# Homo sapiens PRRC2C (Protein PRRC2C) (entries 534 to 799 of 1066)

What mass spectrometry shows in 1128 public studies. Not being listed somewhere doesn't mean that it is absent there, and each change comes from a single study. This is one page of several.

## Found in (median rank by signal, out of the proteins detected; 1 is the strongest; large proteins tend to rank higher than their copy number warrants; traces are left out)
* ovarian carcinoma | #1900 of 4400 (1 study)
* iPSC-derived astrocytes | #2400 of 6800 (4 studies, 1600 to 3000)
* HGEK-16 gingival keratinocytes | #1600 of 3100 (1 study)
* myotubes | #2000 of 4800 (1 study)
* granulosa cells | #2100 of 5200 (2 studies, 1900 to 2300)
* low-density neutrophils | #1700 of 3200 (1 study)
* LNCaP cells | #2200 of 6000 (7 studies, 910 to 3500)
* WI-38 cells | #1500 of 2500 (1 study)
* prostate cancer organoids | #2500 of 7100 (1 study)
* kidney endothelial cells | #2700 of 8500 (1 study)
* prefrontal cortex | #2700 of 8500 (1 study)
* kidney tubulointerstitium | #2400 of 6800 (1 study)
* brain endothelial cells | #2700 of 8500 (1 study)
* breast | #2400 of 6600 (2 studies, 760 to 4100)
* medulloblastoma tumor | #2700 of 8300 (1 study)
* HK-2 cells | #2000 of 4600 (2 studies, 1400 to 2700)
* colorectal tumor | #2100 of 5100 (4 studies, 1800 to 2700)
* H1975 cells | #1600 of 3000 (1 study)
* MKL-1 cells (Homo sapiens with Merkel cell polyomavirus) | #1900 of 3900 (1 study)
* BE(2)-C cells | #2200 of 5400 (2 studies, 2000 to 2500)
* choroid plexus organoids | #2400 of 6300 (1 study)
* blastocyst | #2300 of 5800 (1 study)
* lung endothelial cells | #2800 of 8500 (1 study)
* NCI-H660 cells | #3000 of 9500 (1 study)
* melanoma tumor | #1600 of 2700 (1 study)
* MKN cells | #1500 of 2200 (1 study)
* OMM2.5 cells | #1800 of 3400 (1 study)
* blood outgrowth endothelial cells | #2900 of 8300 (1 study)
* intrahepatic cholangiocarcinoma cell lines | #1600 of 2700 (1 study)
* SK-MEL-147 cells | #2800 of 8000 (1 study)
* colon goblet cells | #2600 of 6800 (1 study)
* KARPAS-45 cells | #1900 of 3400 (1 study)
* HGEK-16 gingival keratinocytes (Homo sapiens with Aggregatibacter aphrophilus) | #1900 of 3300 (1 study)
* HMy2.C1R cells | #2900 of 7700 (1 study)
* neurons | #2500 of 5800 (1 study)
* liver endothelial cells | #3000 of 8400 (1 study)
* lung microvascular endothelial cells | #2200 of 4600 (1 study)
* IMR-32 cells | #1800 of 3200 (1 study)
* coronary artery smooth muscle cells | #2000 of 3600 (2 studies, 1600 to 2300)
* HGEK-16 gingival keratinocytes (Homo sapiens with Aggregatibacter aphrophilus with Aggregatibacter actinomycetemcomitans) | #1900 of 3300 (1 study)
* dorsolateral prefrontal cortex | #1800 of 2800 (1 study)
* monocyte-derived mature dendritic cells | #2100 of 3900 (1 study)
* neutrophils | #2000 of 3800 (2 studies, 870 to 3200)
* microglia | #2800 of 7200 (1 study)
* 2102Ep cells | #1900 of 3200 (1 study)
* intestinal epithelial cell monolayers | #2500 of 5500 (1 study)
* articular chondrocytes | #2900 of 7200 (1 study)
* left atrium | #2500 of 5300 (1 study)
* skin | #2200 of 4200 (6 studies, 1700 to 2500)
* cardiac endothelial cells | #3100 of 8400 (1 study)
* iPSC-derived endothelial cells | #2800 of 6700 (1 study)
* double-positive cells | #2600 of 5800 (1 study)
* iPSC-derived midbrain progenitor cells | #2800 of 6700 (1 study)
* brown adipocytes | #1900 of 3100 (1 study)
* 92-1 cells | #1900 of 2900 (1 study)
* telencephalic organoids | #2600 of 5900 (1 study)
* esophageal epithelium | #1700 of 2500 (1 study)
* kidney organoids | #2100 of 3800 (2 studies, 2000 to 2200)
* colorectal adenoma | #2500 of 5200 (2 studies, 2100 to 2900)
* PeTa cells | #2100 of 3700 (1 study)
* iPSC-derived dopaminergic neurons | #3300 of 8800 (1 study)
* HGEK-16 gingival keratinocytes (Homo sapiens with Aggregatibacter actinomycetemcomitans) | #2000 of 3300 (1 study)
* pancreas | #2800 of 6300 (2 studies, 2200 to 3400)
* UPMM2 cells | #1900 of 3000 (1 study)
* tonsil | #2500 of 5000 (1 study)
* monocyte-derived mature dendritic cells (Homo sapiens with Human alphaherpesvirus 2) | #2200 of 3900 (1 study)
* oral squamous cell carcinoma | #2400 of 4600 (1 study)
* hepatocytes | #2500 of 5200 (2 studies, 2300 to 2800)
* mature monocyte-derived dendritic cells (Homo sapiens with human herpesvirus 2) | #2200 of 3800 (1 study)
* SK-N-BE(2)-C cells | #2400 of 4700 (1 study)
* perirhinal cortex | #2500 of 4900 (1 study)
* monocyte-derived mature dendritic cells (Homo sapiens with Human alphaherpesvirus 1) | #2200 of 3900 (1 study)
* SK-HEP-1 cells | #2100 of 3600 (1 study)
* exocrine pancreas | #2700 of 5800 (2 studies, 2200 to 3200)
* entorhinal cortex | #2500 of 4800 (1 study)
* placenta barrier model | #3000 of 7000 (1 study)
* mature monocyte-derived dendritic cells (Homo sapiens with human herpesvirus 1) | #2200 of 3800 (1 study)
* SCC-25 cells | #2100 of 3300 (1 study)
* transplanted colon organoids | #2500 of 4700 (1 study)
* pheochromocytoma cells | #2200 of 3600 (1 study)
* white matter | #3000 of 6900 (1 study)
* pancreatic stroma | #2700 of 5300 (1 study)
* brain | #2800 of 5700 (2 studies)
* mature monocyte-derived dendritic cells | #2300 of 3800 (1 study)
* cytotrophoblast progenitor cells | #2000 of 2900 (1 study)
* diffuse intrinsic pontine glioma cells | #2100 of 3300 (1 study)
* mobilized peripheral blood CD34+ cells | #3500 of 8300 (1 study)
* internal thoracic artery endothelial cells | #2100 of 3000 (1 study)
* monocyte-derived macrophages | #2900 of 5700 (6 studies, 1800 to 3400)
* differentiated neurons | #2200 of 3200 (1 study)
* leukemic stem/progenitor cells | #3400 of 7800 (1 study)
* HSC-6 cells | #2200 of 3200 (1 study)
* skin tumor | #3100 of 6500 (1 study)
* CD34+ bone marrow cells | #2500 of 4100 (1 study)
* liver metastasis | #3200 of 7000 (1 study)
* glioblastoma stem cells | #2300 of 3400 (1 study)
* liver | #2900 of 5400 (6 studies, 2300 to 4400)
* cerebral cortex | #3100 of 6200 (2 studies, 2600 to 3500)
* cardiac fibroblasts | #2200 of 3200 (2 studies, 1700 to 2700)
* WaGa cells (Homo sapiens with Merkel cell polyomavirus) | #2500 of 4200 (1 study)
* exocrine pancreas parenchyma | #3000 of 5900 (1 study)
* low-grade serous ovarian cancer cells | #2300 of 3400 (1 study)
* HMEC-1 cells | #2300 of 3300 (1 study)
* placental villi (Homo sapiens with Zika virus) | #2200 of 3200 (1 study)
* platelets | #2400 of 3800 (2 studies, 2100 to 2800)
* bone marrow stromal stem cells | #2500 of 3700 (1 study)
* intermediate monocytes | #2600 of 4100 (1 study)
* hippocampus | #2600 of 4200 (3 studies, 2600 to 2800)
* subcutaneous adipose tissue | #2800 of 4800 (2 studies, 2700 to 3000)
* DU145 cells | #3300 of 6200 (2 studies, 3100 to 3400)
* blood neutrophils | #2800 of 4500 (3 studies, 2700 to 3400)
* cardiac organoids | #3000 of 5000 (2 studies, 2300 to 3700)
* RH36 cells | #2800 of 4300 (1 study)
* organotypic epidermis | #3500 of 6700 (1 study)
* CA1 region of hippocampus | #3200 of 5300 (1 study)
* patient-derived glioblastoma cells | #2800 of 4100 (1 study)
* cultured adipocytes | #3400 of 6000 (1 study)
* pancreatic stellate cells | #2900 of 4200 (1 study)
* left ventricle | #3500 of 6200 (3 studies, 2300 to 4300)
* HepAD38 cells | #3000 of 4400 (1 study)
* intestinal organoid monolayers (Homo sapiens with microbial community) | #3700 of 6300 (1 study)
* differentiated neural progenitor cells | #3700 of 5900 (1 study)
* adrenal gland | #4000 of 6900 (2 studies, 3800 to 4300)
* CD4+ CAR-T cells | #3500 of 5100 (1 study)
* kidney | #3600 of 5400 (2 studies, 3000 to 4200)
* skin organoid epidermis | #4200 of 7100 (1 study)
* interventricular septum | #3800 of 5400 (1 study)
* jejunal enteroids | #4500 of 6700 (1 study)
* IMR-90 cells | #5200 of 7500 (1 study)

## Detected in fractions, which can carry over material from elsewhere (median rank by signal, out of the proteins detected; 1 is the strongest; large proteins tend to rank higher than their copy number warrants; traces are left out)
* Huh7 cells, cytoplasm | #58 of 5700 (1 study)
* fibroblasts, organelles (Homo sapiens with Murine respirovirus) | #110 of 6700 (1 study)
* fibroblasts, organelles | #120 of 6700 (1 study)
* KU812 cells, RNA-binding proteome | #120 of 1400 (1 study)
* fibroblasts, nucleus | #320 of 6600 (1 study)
* colorectal cancer cell lines, culture medium | #250 of 4100 (1 study)
* fibroblasts, nucleus (Homo sapiens with Murine respirovirus) | #320 of 6600 (1 study)
* K562 cells, NP-40-soluble fraction | #310 of 5400 (1 study)
* pancreatic cancer cell lines, culture medium | #290 of 4100 (1 study)
* lung cancer cell lines, culture medium | #320 of 4100 (1 study)
* cancer-associated fibroblasts, culture medium | #330 of 4100 (1 study)
* HEK293F cells, sucrose cushion pellet | #290 of 2000 (1 study)
* fibroblasts, cytosol | #520 of 6100 (1 study)
* fibroblasts, cytosol (Homo sapiens with Murine respirovirus) | #540 of 5900 (1 study)
* Huh7 cells, nucleus | #460 of 4200 (1 study)
* HEK293 cells, nucleoplasm | #460 of 4000 (1 study)
* RPE1 cells, DNA-protein cross-links | #360 of 2200 (1 study)
* hippocampus, lysis buffer extract | #550 of 4300 (1 study)
* U2OS cells, microtubule-enriched residue | #450 of 2800 (1 study)
* HEK293T cells, microsomes | #690 of 6400 (1 study)
* HEK293 cells, Sarkosyl-soluble fraction | #510 of 3300 (1 study)
* PC-3 cells, membranes | #660 of 4600 (1 study)
* LoVo cells, extracellular vesicles | #460 of 2000 (1 study)
* HBEC34-KT cells, culture medium | #790 of 5000 (1 study)
* HEK293 cells, exported nanoparticle-condensate complexes | #560 of 2500 (1 study)
* HepG2 cells, mitochondria | #470 of 1700 (1 study)
* Man-13 embryonic stem cells, culture medium | #590 of 2300 (1 study)
* HCT116 cells, cytoplasm | #650 of 2700 (1 study)
* adipocytes, mitochondria | #560 of 2000 (1 study)
* SK-BR-3 cells, membranes | #630 of 2500 (1 study)
* Jurkat cells, nucleus | #560 of 1900 (1 study)
* HEK293 cells, soluble fraction | #860 of 4300 (1 study)
* HEK293T cells, FUS droplets | #660 of 2400 (1 study)
* HEK293 cells, culture medium | #700 of 2500 (1 study)
* RPE1 cells, chromatin | #1000 of 4600 (1 study)
* pancreatic cancer cell lines, cell surface | #930 of 3600 (1 study)
* iPSC-derived cardiac fibroblast matrix, decellularized extracellular matrix | #1300 of 5700 (1 study)
* HEK293 cells, cytosol | #990 of 3500 (1 study)
* ASC52telo cells, extracellular vesicles | #1100 of 3700 (1 study)
* hippocampus, RIPA buffer extract | #1100 of 4200 (1 study)
* LS1034 cells, culture medium | #1300 of 5700 (1 study)
* BLaER1 cells, chromatin | #1200 of 4800 (1 study)
* HEK293F cells, cytoplasm | #1500 of 5700 (1 study)
* A549 cells, early endosomes (Homo sapiens with Influenza A virus) | #1900 of 7400 (1 study)

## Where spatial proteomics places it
* high-density nucleosol, including ribosome | HCC827 cells, MCF7 cells, NCI-H322 cells, U251 cells
* nucleus (UniProt gives cytoplasm and stress granule) | U2OS cells, NCI-H1568 cells, NCI-H1975 cells, NCI-H2009 cells

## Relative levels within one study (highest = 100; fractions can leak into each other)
* HCC1937 cells 100, MDA-MB-468 cells 77, HCC1599 cells 76, MDA-MB-231 cells 75, down to HCC2157 cells 34
* liver sinusoidal endothelial cells 100, hepatic stellate cells 82, hepatocytes 35, Kupffer cells 26
* UT-7 cells 100, MM6 cells 98, OCI-AML3 cells 97, Mono-Mac-6 cells 96, down to HL-60 cells 35
* SU.86.86 cells 100, TT cells 78, KYSE-270 cells 64, COR-L24 cells 45
* SK-BR-3 cells membranes 100, PNT2 cells membranes 57
* fractions of trophectoderm stem cells: whole 100
* HuH-1 cells 100, Hep3B cells 47, HuH-6 cells 46, PH5CH hepatocytes 45, down to SNU-387 cells 23
* LPS141 cells 100, BLM cells 84, A431 cells 83, K562 cells 79, down to MCF7 cells 49
* SW1990 cells 100, Panc 10.05 cells 79, MIA PaCa-2 cells 54, PANC-1 cells 51, down to AsPC-1 cells 28
* HuH-1 cells 100, PH5CH-LTm cells 60, PH5CM-LTb1 cells 55, Hep3B cells 47, down to SNU-387 cells 23
* fractions of neural stem cells: nucleus 100, cytosol 40, whole 38
* fractions of HEK293T cells: whole 100, microsomes 99, REEP5-positive ER membrane vesicles 51

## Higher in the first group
* EBV infection (2 days) vs uninfected, in primary B cells isolated from human peripheral blood and cultured: 1.6× (n=3)
* EBV infection (4 days) vs uninfected, in primary B cells isolated from human peripheral blood and cultured: 1.6× (n=3)
* EBV infection (7 days) vs uninfected, in primary B cells isolated from human peripheral blood and cultured: 1.3× (n=3)
* BT-549 triple-negative breast cancer cells vs non-tumorigenic MCF-10A cells, in human BT-549 breast cancer cells vs human MCF-10A breast epithelial cells: 1.8× (n=9)
* hESC-macrophage engraftment vs no macrophages, day 3, in engineered cardiac microtissues from human embryonic stem cell-derived cardiomyocytes and fibroblasts: 1.7× (n=7)
* development group (neonates and infants) vs children and adults, in brain microvessels isolated from post-mortem human cortex: 3.7× (n=10)
* colorectal cancer tumor vs adjacent normal tissue, in colon tissue from colorectal cancer patients: 2.8× (n=45)
* doxycycline-induced anti-PRSS35 shRNA vs anti-PRSS35 shRNA without doxycycline (DMSO), in extracellular matrix purified from cultured human dermal fibroblasts with inducible shRNA, treated with sorbitol: 1.6× (n=3)
* Q-VD-OPh vs DMSO vehicle, in normal human epidermal keratinocytes cultured from neonatal foreskin: quantified only in Q-VD-OPh (n=3)
* neoplastic parenchyma vs histologically healthy acinar parenchyma, in microdissected parenchymal regions of pancreas from pancreatic ductal adenocarcinoma patients: 2.4× (n=9)
* Httex1 72Q vs Httex1 16Q, in urea-soluble insoluble fraction of human HEK293 cells transfected with huntingtin exon 1 constructs: 6× (n=3)
* Httex1 72Q-GFP vs GFP alone, in urea-soluble insoluble fraction of human HEK293 cells transfected with huntingtin exon 1 constructs: 5.8× (n=3)
* iPSC 201B7 vs parental dermal fibroblasts, in human induced pluripotent stem cells 201B7 vs human dermal fibroblasts HDF1388 in culture: 2.5× (n=3)
* hepatocellular carcinoma tumor vs adjacent non-tumor tissue, in liver tissue from patients with hepatocellular carcinoma: 3.3× (n=124)
* FGF2 (24 h) vs control, in human MCF-7 breast cancer cells: 2× (n=3)
* FGF4 (24 h) vs control, in human MCF-7 breast cancer cells: 1.5× (n=3)
* MDA-MB-231 triple-negative breast cancer cells vs non-tumorigenic MCF-10A cells, in human MDA-MB-231 breast cancer cells vs human MCF-10A breast epithelial cells: 1.5× (n=9)
* MEK inhibitor (72 h) vs DMSO, in human high-grade serous ovarian cancer cells: 1.8× (n=3)
* PC3 prostate cancer cells vs benign RWPE-1 cells, both in MEM, in human PC3 prostate cancer cells vs human RWPE-1 benign prostate epithelial cells: 1.5× (n=3)
* 12 h after enzymatic dissociation vs undissociated monolayer, in human induced pluripotent stem cell-derived retinal pigment epithelium monolayers: 1.5× (n=3)
* 48 h after enzymatic dissociation vs undissociated monolayer, in human induced pluripotent stem cell-derived retinal pigment epithelium monolayers: 1.5× (n=3)

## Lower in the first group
* 6-thioguanine vs untreated, in parental cells, in human A375 melanoma cells: 4.4× (n=3, technical repeats)
* actinomycin D + nutlin-3a vs untreated, in human A549 lung carcinoma cells (lysate): 3.4× (n=3)
* paraquat (100 µM, 24 h) vs untreated, in primary human brain microvascular endothelial cells: 2.2× (n=3)
* prototypic OROV BeAn infection vs mock, in brain organoids derived from human induced pluripotent stem cells: 1.7× (n=3)
* novel reassortant OROV infection vs mock, in brain organoids derived from human induced pluripotent stem cells: 1.8× (n=3)
* STBD1 siRNA knockdown vs control siRNA, in human clear cell renal cell carcinoma (ccRCC) cell line cells: 1.6× (n=3)
* cortical organoids (IDMA medium) vs undifferentiated iPSCs, in 10-week cortical organoids differentiated from human induced pluripotent stem cells vs human induced pluripotent stem cells (UCLiOO017-A-1 line): 7.7× (n=3)
* cortical organoids (BrainPhys medium) vs undifferentiated iPSCs, in 10-week cortical organoids differentiated from human induced pluripotent stem cells vs human induced pluripotent stem cells (UCLiOO017-A-1 line): 30× (n=3)
* 30 days of differentiation vs undifferentiated stem cells, in human neocortex-derived neuroepithelial stem cell cultures: 2× (n=3)
* 60 days of differentiation vs undifferentiated stem cells, in human neocortex-derived neuroepithelial stem cell cultures: 4.2× (n=3)
* 90 days of differentiation vs undifferentiated stem cells, in human neocortex-derived neuroepithelial stem cell cultures: 2.5× (n=3)
* 120 days of differentiation vs undifferentiated stem cells, in human neocortex-derived neuroepithelial stem cell cultures: 2× (n=2)
* embryoid body differentiation vs undifferentiated stem cells, in embryoid bodies differentiated from human HS980 embryonic stem cells vs human HS980 embryonic stem cells: 1.3× (n=3)
* orthochromatic stage vs polychromatophilic stage, in FACS-sorted erythroid cells from in vitro differentiation of human CD34+ hematopoietic stem and progenitor cells: 1.6× (n=4)
* MRPS27 knockout vs wild type, in human HEK293 cells: 2.3× (n=4)
* cycloheximide (100 µg/ml, 24 h) vs DMSO, in human HEK293 cells: 1.3× (n=3)
* NDUFB10 knockout vs wild type, in human HEK293T cells: 1.5× (n=3)
* AIFM1 knockout vs wild type, in AIFM1 complex size-exclusion fractions (100-200 kDa) of lysates from human HEK293T cells: quantified only in Wild type (n=4)
* day 11 vs day 7 of culture, in human hematopoietic stem cells cultured ex vivo: 2.6× (n=4)
* day 12 of hepatogenic differentiation vs day 0 undifferentiated, in human induced pluripotent stem cells undergoing hepatogenic differentiation: 2.6× (n=4)
* day 12 of HC3X differentiation vs day 0 undifferentiated, in human induced pluripotent stem cells undergoing hepatogenic differentiation: 3.6× (n=4)
* serum-free substitute vs fetal bovine serum at seeding, 2 weeks culture, in 3D spheroids of primary human hepatocytes: quantified only in FBS week 2 (n=4)
* ionizing radiation-induced senescence vs proliferating cells, in human hTERT RPE-1 retinal pigment epithelial cells: 1.8× (n=4)
* poliovirus (3 h) vs mock, in polysomes isolated from human Huh7 cells: 2.6× (n=3)
* poliovirus (4 h) vs mock, in polysomes isolated from human Huh7 cells: 3.5× (n=3)
* Zika virus infection vs mock, in empty-vector control cells, in human Huh7.5 hepatoma cells transduced with lentivirus: 1.6× (n=4)
* day 7 vs day 0 of differentiation, in human imBMEP-A immortalized bone marrow erythroid progenitor cells: 7.4× (n=8)
* induced hepatocytes vs iPSCs, both control, in induced hepatocytes differentiated from human iPSCs in culture vs human induced pluripotent stem cells: 1.9× (n=5)
* Ngn2-induced neurons (18 days) vs hiPSCs, in human hiPSC-derived Ngn2-induced neurons vs human hiPSCs: 1.6× (n=2)
* day 1 vs day 0 of neuronal differentiation, in H9 human embryonic stem cells differentiating into induced neurons by NGN2 induction: 1.3× (n=2)
* day 2 vs day 0 of neuronal differentiation, in H9 human embryonic stem cells differentiating into induced neurons by NGN2 induction: 1.6× (n=2)
* day 4 vs day 0 of neuronal differentiation, in H9 human embryonic stem cells differentiating into induced neurons by NGN2 induction: 2× (n=2)
* day 6 vs day 0 of neuronal differentiation, in H9 human embryonic stem cells differentiating into induced neurons by NGN2 induction: 2.1× (n=2); this study has 3 more such comparisons
* 9 days of differentiation vs undifferentiated iPSCs, in human iPSC-derived NGN2-induced glial-free excitatory neurons (igNeurons) differentiated from iPSCs: 2.3× (n=3)
* day 40 neurons vs undifferentiated iPSCs, in human iPSC-derived NGN2-induced glial-free excitatory neurons (igNeurons) differentiated from iPSCs: 3.5× (n=3)
* day 7 of neuronal induction vs undifferentiated iPSCs, in human iPSC-derived cells carrying doxycycline-inducible NGN2, cultured feeder-free: 2.4× (n=3)
* day 14 of neuronal induction vs undifferentiated iPSCs, in human iPSC-derived cells carrying doxycycline-inducible NGN2, cultured feeder-free: 3.4× (n=3)
* pro-fibrotic conditions (no bFGF, higher seeding density) vs control (bFGF), in decellularized extracellular matrix deposited by iPSC-derived cardiac fibroblasts: 2× (n=3)
* day 60 vs day 5 of maturation, cTnC D65A mutant, in human iPSC-derived cardiomyocytes: quantified only in D65A day 5 (n=3)
* day 17 of differentiation vs day 0, in human induced pluripotent stem cells differentiated into keratinocytes in culture: 1.9× (n=5)
* day 7 of neuronal differentiation vs undifferentiated iPSCs, in human KOLF2.1J iPSCs differentiated into neurons in culture: 2.4× (n=5)
* day 10 of neuronal differentiation vs undifferentiated iPSCs, in human KOLF2.1J iPSCs differentiated into neurons in culture: 2.4× (n=5)
* day 14 of neuronal differentiation vs undifferentiated iPSCs, in human KOLF2.1J iPSCs differentiated into neurons in culture: 2.9× (n=5)
* day 21 of neuronal differentiation vs undifferentiated iPSCs, in human KOLF2.1J iPSCs differentiated into neurons in culture: 4.1× (n=5)
* day 28 of neuronal differentiation vs undifferentiated iPSCs, in human KOLF2.1J iPSCs differentiated into neurons in culture: 3.2× (n=5)
* day 5 vs day 0 of doxycycline-induced NGN3 differentiation, in human NGN3-inducible iPSC-derived neurons (NGN3m line) differentiated in culture: 2.6× (n=3)
* day 5 vs day 3 of doxycycline-induced NGN3 differentiation, in human NGN3-inducible iPSC-derived neurons (NGN3m line) differentiated in culture: 1.9× (n=3)
* HSV-1 (MOI 0.1, 5 days) vs mock infection, in human iPSC-derived (KOLF2.1J) neurons differentiated for 21 days: 3.1× (n=3)
* HSV-1 (MOI 1, 5 days) vs mock infection, in human iPSC-derived (KOLF2.1J) neurons differentiated for 21 days: 2.6× (n=3)
* HSV-1 (MOI 5, 5 days) vs mock infection, in human iPSC-derived (KOLF2.1J) neurons differentiated for 21 days: 3.2× (n=3)
* day 7 of differentiation vs day 0 iPSCs, in human Ff-I01 iPSCs differentiated into hepatocyte-like cells in 2D culture: 1.7× (n=3)
* day 13 of differentiation vs day 0 iPSCs, in human Ff-I01 iPSCs differentiated into hepatocyte-like cells in 2D culture: 1.3× (n=3)
* day 17 of differentiation vs day 0 iPSCs, in human Ff-I01 iPSCs differentiated into hepatocyte-like cells in 2D culture: 2.1× (n=2)
* day 21 of differentiation vs day 0 iPSCs, in human Ff-I01 iPSCs differentiated into hepatocyte-like cells in 2D culture: 1.9× (n=3)
* PMA vs untreated, in SNORD127-inactivated cells, in human K562 cells with SNORD127 gene inactivated: 1.7× (n=3)
* RUNX1 depletion vs control, in RNA-crosslinked protein interphase (OOPS) from human KU812 cells: 1.6× (n=3)
* LNCaP prostate cancer cells vs benign RWPE-1 cells, both in MEM, in human LNCaP prostate cancer cells vs human RWPE-1 benign prostate epithelial cells: 1.6× (n=3)
* day 15 of differentiation vs day 0, wild type, in human LUHMES cells differentiated towards neurons in culture: 1.8× (n=3)